# RING finger protein nhl-1 (nhl-1), Caenorhabditis elegans

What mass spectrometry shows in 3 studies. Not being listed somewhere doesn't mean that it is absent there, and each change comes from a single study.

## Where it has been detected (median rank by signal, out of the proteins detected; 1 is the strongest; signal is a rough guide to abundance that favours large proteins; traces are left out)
- L4 larva [#3000 of 6000 (1 study)]
- young adult [#2900 of 5400 (1 study)]
- whole body [#3300 of 5300 (1 study)]

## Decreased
- cisplatin (300 ug/ml, 6 h) vs untreated, in sek-1 mutants — 1-day-old adult Caenorhabditis elegans sek-1 mutant worms — 1.3x (n=4)

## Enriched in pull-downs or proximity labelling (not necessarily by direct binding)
- UNC-45-miniTurbo proximity labelling vs UNC-45-FLAG negative control — streptavidin pull-downs from young adult Caenorhabditis elegans with transgenes expressed in body wall muscle — quantified only in UNC-45 miniTurbo (n=5)